**Polar metabolites in left ventricle of women with ischaemic cardiomyopathy compared with female donor hearts**

Left ventricular muscle from women whose hearts were explanted at transplantation for ischaemic cardiomyopathy was compared with that of female donor hearts that were normal on histology but not used for transplantation. Ischaemic cardiomyopathy is heart failure arising from coronary artery disease. Metabolites were measured with a targeted positive-mode LC-MS/MS panel.

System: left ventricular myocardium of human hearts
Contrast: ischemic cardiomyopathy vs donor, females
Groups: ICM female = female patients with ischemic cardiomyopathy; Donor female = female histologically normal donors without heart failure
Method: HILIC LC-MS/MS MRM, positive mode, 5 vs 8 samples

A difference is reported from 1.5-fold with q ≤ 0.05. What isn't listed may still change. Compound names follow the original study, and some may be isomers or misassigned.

Of 60 compounds compared, 2 were higher and 2 lower in “ICM female” than in “Donor female”.

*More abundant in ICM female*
Adenosine: 3.6-fold, 5/5 agree, q=0.02; Thyroxine: 2.3-fold, 5/5 agree, q=0.02.

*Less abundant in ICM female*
CAR 5:0: 14-fold, 5/5 agree, q=0.02; Methionine: 2.3-fold, 5/5 agree, q=0.006.

The strongest change is a large fall in CAR 5:0, a branched short-chain acylcarnitine that carries fatty acyl groups into mitochondria. Thyroxine and adenosine are higher in the failing hearts. The female groups are small, so only large, consistent differences stand out.